**Imidazoleglycerol-phosphate dehydratase (HIS3), Candida albicans [Q59LL5]**

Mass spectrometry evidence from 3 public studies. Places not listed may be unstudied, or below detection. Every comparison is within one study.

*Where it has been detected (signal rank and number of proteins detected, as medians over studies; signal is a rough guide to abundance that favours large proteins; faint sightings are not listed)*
• cultured cells	rank 1600 of 3900 (2 studies, 160 to 3000)
• bone marrow-derived macrophages (Mus musculus with Candida albicans)	rank 6300 of 9300 (1 study)

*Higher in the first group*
• Candida albicans cells | 60 min copper stress vs before copper, wild type | 2.6-fold (n=2)